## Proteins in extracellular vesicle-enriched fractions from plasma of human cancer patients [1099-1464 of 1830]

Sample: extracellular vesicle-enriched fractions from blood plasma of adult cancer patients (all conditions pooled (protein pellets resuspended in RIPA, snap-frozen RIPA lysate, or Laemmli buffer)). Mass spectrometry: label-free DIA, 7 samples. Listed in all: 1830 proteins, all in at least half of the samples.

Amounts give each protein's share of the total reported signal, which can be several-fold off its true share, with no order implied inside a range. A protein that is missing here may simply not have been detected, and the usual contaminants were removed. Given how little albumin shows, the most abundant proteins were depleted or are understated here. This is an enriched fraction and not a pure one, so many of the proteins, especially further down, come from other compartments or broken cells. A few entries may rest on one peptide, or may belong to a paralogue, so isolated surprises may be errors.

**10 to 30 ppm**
ABCC4, ATP-binding cassette sub-family C member 4 — known location: basolateral cell membrane and apical cell membrane
ABHD16A, Phosphatidylserine lipase ABHD16A — known location: membrane
ACO2, Aconitate hydratase, mitochondrial — known location: mitochondrion
ACTG1, Actin, cytoplasmic 2 — known location: cytoplasm and cytoskeleton
ACTR1A, Alpha-centractin — known location: cytoplasm and cytoskeleton
ADAM15, Disintegrin and metalloproteinase domain-containing protein 15 — known location: endomembrane system and cell junction
ADCY6, Adenylate cyclase type 6 — known location: cell membrane and cell projection
ADD3, Gamma-adducin — known location: cytoplasm and cytoskeleton
ADH1B, All-trans-retinol dehydrogenase [NAD(+)] ADH1B — known location: cytoplasm
ADIPOQ, Adiponectin — known location: secreted
ADSL, Adenylosuccinate lyase
AFDN, Afadin — known location: cell junction and adherens junction
AFM, Afamin — known location: secreted
AGFG1, Arf-GAP domain and FG repeat-containing protein 1 — known location: nucleus and cytoplasmic vesicle
AK2, Adenylate kinase 2, mitochondrial — known location: mitochondrion
AKR1A1, Aldo-keto reductase family 1 member A1 — known location: cytoplasm and cytosol
AKR1B1, Aldo-keto reductase family 1 member B1 — known location: cytoplasm
AKR7A2, Aflatoxin B1 aldehyde reductase member 2 — known location: mitochondrion and Golgi
ALDH3B1, Aldehyde dehydrogenase family 3 member B1 — known location: cell membrane
AP1M1, AP-1 complex subunit mu-1 — known location: Golgi and cytoplasmic vesicle
AP2B1, AP-2 complex subunit beta — known location: cell membrane and membrane
APOF, Apolipoprotein F — known location: secreted
ARCN1, Coatomer subunit delta — known location: cytoplasm and Golgi
ARHGEF26, Rho guanine nucleotide exchange factor 26 — known location: cell projection and ruffle
ARL15, ADP-ribosylation factor-like protein 15
ARRB2, Beta-arrestin-2 — known location: cytoplasm and nucleus
ASAH1, Acid ceramidase — known location: lysosome and secreted
ASAP1, Arf-GAP with SH3 domain, ANK repeat and PH domain-containing protein 1 — known location: cytoplasm and membrane
ATAD3C/ATAD3B/ATAD3A, ATPase family AAA domain-containing protein 3C
ATP11B, Phospholipid-transporting ATPase IF — known location: recycling endosome membrane and early endosome
ATP1B1, Sodium/potassium-transporting ATPase subunit beta-1 — known location: cell membrane and apical cell membrane
ATP5PB, ATP synthase peripheral stalk subunit b, mitochondrial — known location: mitochondrion
ATP6V1E1, V-type proton ATPase subunit E 1 — known location: apical cell membrane and cytoplasmic vesicle
BAX, Apoptosis regulator BAX — known location: mitochondrion and cytoplasm
BTK, Tyrosine-protein kinase BTK — known location: cytoplasm and cell membrane
BTN2A1, Butyrophilin subfamily 2 member A1 — known location: membrane
BTN3A3/BTN3A1/BTN3A2, Butyrophilin subfamily 3 member A3 — known location: cell membrane
C2, Complement C2 — known location: secreted and cell surface
C8A, Complement component C8 alpha chain — known location: secreted and target cell membrane
CA13, Carbonic anhydrase 13
CAB39, Calcium-binding protein 39 — known location: cytoplasm
CAPN2, Calpain-2 catalytic subunit — known location: cytoplasm and cell membrane
CCM2L, Cerebral cavernous malformations 2 protein-like
CCR1, C-C chemokine receptor type 1 — known location: cell membrane
CD209, CD209 antigen — known location: cell membrane and secreted
CD2AP, CD2-associated protein — known location: cytoplasm and cytoskeleton
CD3E, T-cell surface glycoprotein CD3 epsilon chain — known location: cell membrane
CDC37, Hsp90 co-chaperone Cdc37 — known location: cytoplasm
CEACAM6, Cell adhesion molecule CEACAM6 — known location: cell membrane and apical cell membrane
CFD, Complement factor D — known location: secreted
CHIC2, Cysteine-rich hydrophobic domain-containing protein 2 — known location: cell membrane and cytoplasmic vesicle
CHMP3, Charged multivesicular body protein 3 — known location: cytoplasm and cytosol
CIRBP, Cold-inducible RNA-binding protein — known location: nucleus and nucleoplasm
CLDN3, Claudin-3 — known location: cell junction and tight junction
CLIC5, Chloride intracellular channel protein 5 — known location: cytoplasm and cytoskeleton
CLINT1, Clathrin interactor 1 — known location: cytoplasm and perinuclear region
CMIP, C-Maf-inducing protein — known location: nucleus and cytoplasm
CMTM5, CKLF-like MARVEL transmembrane domain-containing protein 5 — known location: membrane
COPA, Coatomer subunit alpha — known location: cytoplasm and Golgi
COPB2, Coatomer subunit beta' — known location: cytoplasm and cytosol
COPS3, COP9 signalosome complex subunit 3 — known location: cytoplasm and nucleus
COPS4, COP9 signalosome complex subunit 4 — known location: cytoplasm and nucleus
CORO1B, Coronin-1B — known location: cytoplasm and cytoskeleton
CPNE1, Copine-1 — known location: nucleus and cytoplasm
CPNE2, Copine-2 — known location: cytoplasm and nucleus
CPT1A, Carnitine O-palmitoyltransferase 1, liver isoform — known location: mitochondrion
CRKL, Crk-like protein
CSTB, Cystatin-B — known location: cytoplasm and nucleus
CTDSP1, Carboxy-terminal domain RNA polymerase II polypeptide A small phosphatase 1 — known location: nucleus
CXCR4, C-X-C chemokine receptor type 4 — known location: cell membrane and cell junction
CYB5R1, NADH-cytochrome b5 reductase 1 — known location: membrane
CYCS, Cytochrome c — known location: mitochondrion
DARS1, Aspartate--tRNA ligase, cytoplasmic — known location: cytoplasm and cytosol
DCTN1, Dynactin subunit 1 — known location: cytoplasm and cytoskeleton
DHRS7, Dehydrogenase/reductase SDR family member 7 — known location: endoplasmic reticulum
DLD, Dihydrolipoyl dehydrogenase, mitochondrial — known location: mitochondrion and nucleus
DLG1, Disks large homolog 1 — known location: cell membrane and basolateral cell membrane
DNAJB1, DnaJ homolog subfamily B member 1 — known location: cytoplasm and nucleus
DNAJB11, DnaJ homolog subfamily B member 11 — known location: endoplasmic reticulum
DNAJC5, DnaJ homolog subfamily C member 5 — known location: cytoplasm and cytosol
DNM1, Dynamin-1 — known location: cell membrane and membrane
DOCK11, Dedicator of cytokinesis protein 11
DOCK2, Dedicator of cytokinesis protein 2 — known location: endomembrane system and cytoplasm
DOK3, Docking protein 3 — known location: cytoplasm and cell membrane
DPM1, Dolichol-phosphate mannosyltransferase subunit 1 — known location: endoplasmic reticulum
DTD1, D-aminoacyl-tRNA deacylase 1 — known location: nucleus and cytoplasm
DUSP3, Dual specificity protein phosphatase 3 — known location: nucleus and cytoplasm
EBI3, Interleukin-27 subunit beta — known location: secreted
ECE1, Endothelin-converting enzyme 1 — known location: cell membrane
EFHD2, EF-hand domain-containing protein D2 — known location: membrane raft
EFR3A, Protein EFR3 homolog A — known location: cell membrane and cytoplasm
EHBP1L1, EH domain-binding protein 1-like protein 1 — known location: endosome
EIF2S3, Eukaryotic translation initiation factor 2 subunit 3 — known location: cytoplasm and cytosol
EIF3E, Eukaryotic translation initiation factor 3 subunit E — known location: cytoplasm and nucleus
EIF4A1, Eukaryotic initiation factor 4A-I — known location: cytoplasm and perinuclear region
EIF4H, Eukaryotic translation initiation factor 4H — known location: cytoplasm and perinuclear region
EMD, Emerin — known location: nucleus
ENSEMBL:ENSBTAP00000031900, taurus) 121 kDa protein
EPS15, Epidermal growth factor receptor substrate 15 — known location: cytoplasm and cell membrane
ESYT1, Extended synaptotagmin-1 — known location: endoplasmic reticulum and cell membrane
ETFA, Electron transfer flavoprotein subunit alpha, mitochondrial — known location: mitochondrion
EXOC3L2, Exocyst complex component 3-like protein 2
F11, Coagulation factor XI — known location: secreted
F2RL3, Proteinase-activated receptor 4 — known location: cell membrane
F7, Coagulation factor VII — known location: secreted
FAM151A, Protein FAM151A — known location: membrane
FAS, Tumor necrosis factor receptor superfamily member 6 — known location: cell membrane and membrane raft
FAT4, Protocadherin Fat 4 — known location: membrane
FBLN2, Fibulin-2 — known location: secreted and extracellular space
FCN2, Ficolin-2 — known location: secreted
FDPS, Farnesyl pyrophosphate synthase — known location: cytoplasm
FH, Fumarate hydratase, mitochondrial — known location: mitochondrion and cytoplasm
FHOD1, FH1/FH2 domain-containing protein 1 — known location: cytoplasm and cytoskeleton
FLNC, Filamin-C — known location: cytoplasm and membrane
FTH1, Ferritin heavy chain — known location: cytoplasm and lysosome
GART, Trifunctional purine biosynthetic protein adenosine-3
GCSAML, Germinal center-associated signaling and motility-like protein
GGCT, Gamma-glutamylcyclotransferase
GIMAP4, GTPase IMAP family member 4 — known location: cytoplasm and cytosol
GLOD4, Glyoxalase domain-containing protein 4 — known location: mitochondrion
GLRX3, Glutaredoxin-3 — known location: cytoplasm and cytosol
GMFG, Glia maturation factor gamma
GMPPB, Mannose-1-phosphate guanylyltransferase catalytic subunit beta — known location: cytoplasm
GNG12, Guanine nucleotide-binding protein G(I)/G(S)/G(O) subunit gamma-12 — known location: cell membrane
GOLGA7, Golgin subfamily A member 7 — known location: Golgi
GP2, Pancreatic secretory granule membrane major glycoprotein GP2 — known location: zymogen granule membrane and secreted
GP6, Platelet glycoprotein VI — known location: cell membrane
GPD2, Glycerol-3-phosphate dehydrogenase, mitochondrial — known location: mitochondrion
GPSM3, G-protein-signaling modulator 3 — known location: cytoplasm
GPX3, Glutathione peroxidase 3 — known location: secreted
GRAP2, GRB2-related adapter protein 2 — known location: nucleus and cytoplasm
GTPBP2, GTP-binding protein 2
HADH, Hydroxyacyl-coenzyme A dehydrogenase, mitochondrial — known location: mitochondrion
HAGH, Hydroxyacylglutathione hydrolase, mitochondrial — known location: mitochondrion and cytoplasm
HARS1, Histidine--tRNA ligase, cytoplasmic — known location: cytoplasm
HEPACAM, Hepatic and glial cell adhesion molecule — known location: cytoplasm and cell membrane
HGS, Hepatocyte growth factor-regulated tyrosine kinase substrate — known location: cytoplasm and early endosome membrane
HK3, Hexokinase-3
HLA-DPB1, HLA class II histocompatibility antigen, DP beta 1 chain — known location: cell membrane and endoplasmic reticulum
HMBS, Porphobilinogen deaminase — known location: cytoplasm and cytosol
HNRNPA1/HNRNPA1L2, Heterogeneous nuclear ribonucleoprotein A1 — known location: nucleus and cytoplasm
HNRNPK, Heterogeneous nuclear ribonucleoprotein K — known location: cytoplasm and nucleus
HSPE1, 10 kDa heat shock protein, mitochondrial — known location: mitochondrion
HTRA1, Serine protease HTRA1 — known location: cell membrane and secreted
HVCN1, Voltage-gated hydrogen channel 1 — known location: cell membrane and apical cell membrane
HYCC1, Hyccin — known location: cytoplasm and cytosol
HYOU1, Hypoxia up-regulated protein 1 — known location: endoplasmic reticulum
IGHD, Immunoglobulin heavy constant delta — known location: secreted and cell membrane
IGHV4-28, Immunoglobulin heavy variable 4-28 — known location: secreted and cell membrane
IGLC7, Immunoglobulin lambda constant 7 — known location: secreted and cell membrane
IGLV4-60, Immunoglobulin lambda variable 4-60 — known location: secreted and cell membrane
IL18, Interleukin-18 — known location: cytoplasm and cytosol
IL18R1, Interleukin-18 receptor 1 — known location: membrane
IMPA1, Inositol monophosphatase 1 — known location: cytoplasm
INHBE, Inhibin beta E chain — known location: secreted
ITGAX, Integrin alpha-X — known location: membrane
ITM2B, Integral membrane protein 2B — known location: Golgi and cell membrane
JAK1, Tyrosine-protein kinase JAK1 — known location: endomembrane system
JAK2, Tyrosine-protein kinase JAK2 — known location: endomembrane system and cytoplasm
JUP, Junction plakoglobin — known location: cell junction and adherens junction
KCNAB2, Voltage-gated potassium channel subunit beta-2 — known location: cytoplasm and membrane
KCNN4, Intermediate conductance calcium-activated potassium channel protein 4 — known location: cell membrane and cell projection
KIF5B, Kinesin-1 heavy chain — known location: cytoplasm and cytoskeleton
KMT2C, Histone-lysine N-methyltransferase 2C — known location: nucleus
LAMA2, Laminin subunit alpha-2 — known location: secreted and extracellular space
LAMTOR4, Ragulator complex protein LAMTOR4 — known location: lysosome
LAT, Linker for activation of T-cells family member 1 — known location: cell membrane
LAT2, Linker for activation of T-cells family member 2 — known location: cell membrane
LCK, Tyrosine-protein kinase Lck — known location: cell membrane and cytoplasm
LILRB3, Leukocyte immunoglobulin-like receptor subfamily B member 3 — known location: cell membrane
LNPEP, Leucyl-cystinyl aminopeptidase — known location: cell membrane and secreted
LPL, Lipoprotein lipase — known location: cell membrane and secreted
LSP1, Lymphocyte-specific protein 1 — known location: cell membrane
LTA4H, Leukotriene A-4 hydrolase — known location: cytoplasm
LUM, Lumican — known location: secreted and extracellular space
LXN, Latexin — known location: cytoplasm
LYPLA1, Acyl-protein thioesterase 1 — known location: cytoplasm and cell membrane
MAN2A1, Alpha-mannosidase 2 — known location: Golgi
MAP4K4, Mitogen-activated protein kinase kinase kinase kinase 4 — known location: cytoplasm
MAPK14, Mitogen-activated protein kinase 14 — known location: cytoplasm and nucleus
MAPKAPK2/MAPKAPK3, MAP kinase-activated protein kinase 2 — known location: cytoplasm and nucleus
MARCKSL1, MARCKS-related protein — known location: cytoplasm and cytoskeleton
MARK2, Serine/threonine-protein kinase MARK2 — known location: cell membrane and cytoplasm
MCEMP1, Mast cell-expressed membrane protein 1 — known location: membrane
MFSD1, Lysosomal dipeptide transporter MFSD1 — known location: lysosome
MFSD2B, Sphingosine-1-phosphate transporter MFSD2B — known location: cell membrane
MGST3, Glutathione S-transferase 3, mitochondrial — known location: mitochondrion
MINK1, Misshapen-like kinase 1 — known location: cytoplasm and postsynaptic density
MMP19, Matrix metalloproteinase-19 — known location: secreted and extracellular space
MMP8, Neutrophil collagenase — known location: cytoplasmic granule and secreted
MPST, 3-mercaptopyruvate sulfurtransferase — known location: cytoplasm and mitochondrion
MSRA, Mitochondrial peptide methionine sulfoxide reductase — known location: mitochondrion and cytoplasm
MVB12A, Multivesicular body subunit 12A — known location: cytoplasm and nucleus
MVB12B, Multivesicular body subunit 12B — known location: endosome and late endosome membrane
MYDGF, Myeloid-derived growth factor — known location: secreted and endoplasmic reticulum
NARS1, Asparagine--tRNA ligase, cytoplasmic — known location: cytoplasm
NCEH1, Neutral cholesterol ester hydrolase 1 — known location: cell membrane and microsome
NCK2, Cytoplasmic protein NCK2 — known location: cytoplasm and endoplasmic reticulum
NECTIN1, Nectin-1 — known location: cell membrane and cell junction
NEXN, Nexilin — known location: cytoplasm and cytoskeleton
NFAM1, NFAT activation molecule 1 — known location: cell membrane
NHLRC2, NHL repeat-containing protein 2 — known location: cytoplasm and cytosol
NOS3, Nitric oxide synthase 3 — known location: cell membrane and membrane
NSF, Vesicle-fusing ATPase — known location: cytoplasm
NSFL1C, NSFL1 cofactor p47 — known location: nucleus and Golgi
OAF, Out at first protein homolog
ORAI1, Calcium release-activated calcium channel protein 1 — known location: cell membrane and basolateral cell membrane
OTUB1, Ubiquitin thioesterase OTUB1 — known location: cytoplasm
PACS1, Phosphofurin acidic cluster sorting protein 1 — known location: Golgi
PAFAH1B1, Platelet-activating factor acetylhydrolase IB subunit beta — known location: cytoplasm and cytoskeleton
PAFAH1B2, Platelet-activating factor acetylhydrolase IB subunit alpha2 — known location: cytoplasm
PAFAH1B3, Platelet-activating factor acetylhydrolase IB subunit alpha1 — known location: cytoplasm
PCBP2, Poly(rC)-binding protein 2 — known location: nucleus and cytoplasm
PCDH1, Protocadherin-1 — known location: cell junction and cell membrane
PCYOX1, Prenylcysteine oxidase 1 — known location: lysosome
PDE5A, cGMP-specific 3',5'-cyclic phosphodiesterase
PDGFC, Platelet-derived growth factor C — known location: cytoplasm and cytosol
PDGFD, Platelet-derived growth factor D — known location: secreted
PF4, Platelet factor 4 — known location: secreted
PFKL, ATP-dependent 6-phosphofructokinase, liver type — known location: cytoplasm
PGLS, 6-phosphogluconolactonase — known location: cytoplasm
PGRMC1, Membrane-associated progesterone receptor component 1 — known location: microsome membrane and smooth endoplasmic reticulum membrane
PGRMC2, Membrane-associated progesterone receptor component 2 — known location: membrane and nucleus
PI4KA, Phosphatidylinositol 4-kinase alpha — known location: cytoplasm and cell membrane
PICALM, Phosphatidylinositol-binding clathrin assembly protein — known location: cell membrane and membrane
PITHD1, PITH domain-containing protein 1 — known location: cytoplasm
PLCB3, 1-phosphatidylinositol 4,5-bisphosphate phosphodiesterase beta-3 — known location: cytoplasm and membrane
PLCD1, 1-phosphatidylinositol 4,5-bisphosphate phosphodiesterase delta-1
PLIN3, Perilipin-3 — known location: lipid droplet and endosome membrane
PLXDC2, Plexin domain-containing protein 2 — known location: membrane
PPM1F, Protein phosphatase 1F
PPP1CB, Serine/threonine-protein phosphatase PP1-beta catalytic subunit — known location: cytoplasm and nucleus
PPP1CC, Serine/threonine-protein phosphatase PP1-gamma catalytic subunit — known location: cytoplasm and nucleus
PPP1R12A, Protein phosphatase 1 regulatory subunit 12A — known location: cytoplasm and cytoskeleton
PPP1R7, Protein phosphatase 1 regulatory subunit 7 — known location: nucleus
PRDX4, Peroxiredoxin-4 — known location: cytoplasm and endoplasmic reticulum
PRKAA1, 5'-AMP-activated protein kinase catalytic subunit alpha-1 — known location: cytoplasm and nucleus
PRKACB, cAMP-dependent protein kinase catalytic subunit beta — known location: cytoplasm and cell membrane
PRKAR2A, cAMP-dependent protein kinase type II-alpha regulatory subunit — known location: cytoplasm and cell membrane
PRKCB, Protein kinase C beta type — known location: cytoplasm and nucleus
PRKCD, Protein kinase C delta type — known location: cytoplasm and perinuclear region
PRPS2, Ribose-phosphate pyrophosphokinase 2
PRPSAP2, Phosphoribosyl pyrophosphate synthase-associated protein 2
PRTN3, Myeloblastin — known location: cytoplasmic granule and secreted
PSMB10, Proteasome subunit beta type-10 — known location: cytoplasm and nucleus
PSMB2, Proteasome subunit beta type-2 — known location: cytoplasm and nucleus
PSMB5, Proteasome subunit beta type-5 — known location: cytoplasm and nucleus
PSMB7, Proteasome subunit beta type-7 — known location: cytoplasm and nucleus
PSMC2, 26S proteasome regulatory subunit 7 — known location: cytoplasm
PSMC3, 26S proteasome regulatory subunit 6A — known location: cytoplasm and nucleus
PSMC4, 26S proteasome regulatory subunit 6B — known location: cytoplasm and nucleus
PSMC5, 26S proteasome regulatory subunit 8 — known location: cytoplasm and nucleus
PSMD1, 26S proteasome non-ATPase regulatory subunit 1
PSMD12, 26S proteasome non-ATPase regulatory subunit 12
PSMD3, 26S proteasome non-ATPase regulatory subunit 3
PSMD4, 26S proteasome non-ATPase regulatory subunit 4
PSMD6, 26S proteasome non-ATPase regulatory subunit 6
PSMD9, 26S proteasome non-ATPase regulatory subunit 9
PTAFR, Platelet-activating factor receptor — known location: cell membrane
PTPN11, Tyrosine-protein phosphatase non-receptor type 11 — known location: cytoplasm and nucleus
PTPRE, Receptor-type tyrosine-protein phosphatase epsilon — known location: cell membrane and cytoplasm
RAB3A, Ras-related protein Rab-3A — known location: cytoplasm and cytosol
RAD23A, UV excision repair protein RAD23 homolog A — known location: nucleus
RAP1GAP2, Rap1 GTPase-activating protein 2 — known location: cytoplasm and perinuclear region
RAP2A, Ras-related protein Rap-2a — known location: midbody and cell projection
RBP4, Retinol-binding protein 4 — known location: secreted
RGS10, Regulator of G-protein signaling 10 — known location: cytoplasm and cytosol
RHCE/RHD, Blood group Rh(CE) polypeptide — known location: membrane
RIPOR1, Rho family-interacting cell polarization regulator 1 — known location: cytoplasm and Golgi
ROCK2, Rho-associated protein kinase 2 — known location: cytoplasm and cell membrane
RPL12, Large ribosomal subunit protein uL11 — known location: cytoplasm
RPL18, Large ribosomal subunit protein eL18 — known location: cytoplasm and cytosol
RPL24, Large ribosomal subunit protein eL24 — known location: cytoplasm
RPL26, Large ribosomal subunit protein uL24 — known location: cytoplasm
RPL31, Large ribosomal subunit protein eL31 — known location: cytoplasm
RPL38, Large ribosomal subunit protein eL38 — known location: cytoplasm
RPL7A, Large ribosomal subunit protein eL8 — known location: cytoplasm
RPS13, Small ribosomal subunit protein uS15 — known location: cytoplasm and nucleus
RPS3, Small ribosomal subunit protein uS3 — known location: cytoplasm and nucleus
RTN3, Reticulon-3 — known location: endoplasmic reticulum and Golgi
RUVBL2, RuvB-like 2 — known location: nucleus and nucleoplasm
SCARB1, Scavenger receptor class B member 1 — known location: cell membrane and membrane
SCCPDH, Saccharopine dehydrogenase-like oxidoreductase
SEC24C, Protein transport protein Sec24C — known location: cytoplasmic vesicle and copii-coated vesicle membrane
SEC62, Translocation protein SEC62 — known location: endoplasmic reticulum
SEMA7A, Semaphorin-7A — known location: cell membrane
SEPTIN11, Septin-11 — known location: cytoplasm and cytoskeleton
SEPTIN5, Septin-5 — known location: cytoplasm and cytoskeleton
SEPTIN9, Septin-9 — known location: cytoplasm and cytoskeleton
SERPINA5, Plasma serine protease inhibitor — known location: secreted and extracellular space
SERPINF1, Pigment epithelium-derived factor — known location: secreted and melanosome
SFTPA2/SFTPA1, Pulmonary surfactant-associated protein A2 — known location: secreted and extracellular space
SFXN3, Sideroflexin-3 — known location: mitochondrion
SH3BGRL, Adapter SH3BGRL — known location: cytoplasm and cytosol
SH3BGRL2, SH3 domain-binding glutamic acid-rich-like protein 2 — known location: nucleus
SKP1, S-phase kinase-associated protein 1
SLC16A7, Monocarboxylate transporter 2 — known location: cell membrane and basolateral cell membrane
SLC1A4, Neutral amino acid transporter A — known location: membrane and melanosome
SLC25A11, Mitochondrial 2-oxoglutarate/malate carrier protein — known location: mitochondrion
SLC25A6, ADP/ATP translocase 3 — known location: mitochondrion and membrane
SLC2A4, Solute carrier family 2, facilitated glucose transporter member 4 — known location: cell membrane and endomembrane system
SLC38A5, Sodium-coupled neutral amino acid transporter 5 — known location: cell membrane
SLC9A1, Sodium/hydrogen exchanger 1 — known location: cell membrane and basolateral cell membrane
SLCO2A1, Solute carrier organic anion transporter family member 2A1 — known location: cell membrane and basal cell membrane
SND1, Staphylococcal nuclease domain-containing protein 1 — known location: cytoplasm and nucleus
SNTB1, Beta-1-syntrophin — known location: cell membrane and sarcolemma
SNX17, Sorting nexin-17 — known location: cytoplasm and early endosome
SPON2, Spondin-2 — known location: secreted and extracellular space
SPPL2A, Signal peptide peptidase-like 2A — known location: late endosome membrane and lysosome
SPTBN1, Spectrin beta chain, non-erythrocytic 1 — known location: cytoplasm and cytoskeleton
SQOR, Sulfide:quinone oxidoreductase, mitochondrial — known location: mitochondrion
SRGAP2, SLIT-ROBO Rho GTPase-activating protein 2 — known location: cell membrane and cell projection
STAT1, Signal transducer and activator of transcription 1-alpha/beta — known location: cytoplasm and nucleus
STIM1, Stromal interaction molecule 1 — known location: cell membrane and endoplasmic reticulum
STK25, Serine/threonine-protein kinase 25 — known location: cytoplasm and Golgi
STK38, Serine/threonine-protein kinase 38 — known location: nucleus and cytoplasm
STUM, Protein stum homolog — known location: membrane
STX16, Syntaxin-16 — known location: Golgi and cytoplasm
STXBP1, Syntaxin-binding protein 1 — known location: cytoplasm and cytosol
SUGT1, Protein SGT1 homolog — known location: cytoplasm and nucleus
SULT1A3/SULT1A4, Sulfotransferase 1A3 — known location: cytoplasm
SUSD3, Sushi domain-containing protein 3 — known location: cell membrane
TAOK1, Serine/threonine-protein kinase TAO1 — known location: cytoplasm
TARS1, Threonine--tRNA ligase 1, cytoplasmic — known location: cytoplasm
TBC1D10B, TBC1 domain family member 10B — known location: cytoplasm and cell membrane
TBCB, Tubulin-folding cofactor B — known location: cytoplasm and cytoskeleton
TC2N, Tandem C2 domains nuclear protein — known location: nucleus
TGFBR3, Transforming growth factor beta receptor type 3 — known location: cell membrane and secreted
THY1, Thy-1 membrane glycoprotein — known location: cell membrane
TIMP1, Metalloproteinase inhibitor 1 — known location: secreted
TJP2, Tight junction protein 2 — known location: cell junction and adherens junction
TKFC, Triokinase/FMN cyclase
TLR2, Toll-like receptor 2 — known location: membrane and cytoplasmic vesicle
TM9SF3, Transmembrane 9 superfamily member 3 — known location: membrane
TMC8, Transmembrane channel-like protein 8 — known location: endoplasmic reticulum and Golgi
TMCO1, Calcium load-activated calcium channel — known location: endoplasmic reticulum and Golgi
TMED7, Transmembrane emp24 domain-containing protein 7 — known location: endoplasmic reticulum and Golgi
TMED9, Transmembrane emp24 domain-containing protein 9 — known location: endoplasmic reticulum and Golgi
TMEM109, Voltage-gated monoatomic cation channel TMEM109 — known location: nucleus and endoplasmic reticulum
TMEM40, Transmembrane protein 40 — known location: membrane
TMEM43, Transmembrane protein 43 — known location: endoplasmic reticulum and nucleus
TMEM50A, Transmembrane protein 50A — known location: membrane
TMX1, Thioredoxin-related transmembrane protein 1 — known location: endoplasmic reticulum and mitochondrion
TNFAIP2, Tumor necrosis factor alpha-induced protein 2
TNIK, TRAF2 and NCK-interacting protein kinase — known location: nucleus and cytoplasm
TNN, Tenascin-N — known location: secreted and extracellular space
TOR4A, Torsin-4A — known location: membrane
TPP1, Tripeptidyl-peptidase 1 — known location: lysosome and melanosome
TRIM58, E3 ubiquitin-protein ligase TRIM58
TSN, Translin — known location: cytoplasm and nucleus
TSPAN15, Tetraspanin-15 — known location: cell membrane and late endosome membrane
TXNDC17, Thioredoxin domain-containing protein 17 — known location: cytoplasm
UBA7, Ubiquitin-like modifier-activating enzyme 7 — known location: cytoplasm and nucleus
UBASH3B, Ubiquitin-associated and SH3 domain-containing protein B — known location: cytoplasm and nucleus
UBE2N, Ubiquitin-conjugating enzyme E2 N — known location: nucleus and cytoplasm
UBE2O, (E3-independent) E2 ubiquitin-conjugating enzyme — known location: cytoplasm and nucleus
UROD, Uroporphyrinogen decarboxylase — known location: cytoplasm and cytosol
VAMP3, Vesicle-associated membrane protein 3 — known location: early endosome membrane and recycling endosome membrane
VPS28, Vacuolar protein sorting-associated protein 28 homolog — known location: cell membrane and late endosome membrane
VPS37B, Vacuolar protein sorting-associated protein 37B — known location: late endosome membrane
VPS45, Vacuolar protein sorting-associated protein 45 — known location: Golgi and endosome membrane
VWA1, von Willebrand factor A domain-containing protein 1 — known location: secreted and extracellular space
WASF3, Actin-binding protein WASF3 — known location: cytoplasm and cytoskeleton
WNK1, Serine/threonine-protein kinase WNK1 — known location: cytoplasm and nucleus
XPNPEP1, Xaa-Pro aminopeptidase 1 — known location: cytoplasm and cytosol
ZC3HAV1, Zinc finger CCCH-type antiviral protein 1 — known location: cytoplasm and nucleus